# Danio rerio iah1 – Isoamyl acetate-hydrolyzing esterase 1 homolog

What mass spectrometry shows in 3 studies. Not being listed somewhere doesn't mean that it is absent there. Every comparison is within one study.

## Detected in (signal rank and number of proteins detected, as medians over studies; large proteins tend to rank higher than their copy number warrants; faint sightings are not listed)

embryo [no. 1600 of 7700 (1 study)]
PAC2 cells [no. 3000 of 6400 (1 study)]
larval trunk [no. 3200 of 5700 (1 study)]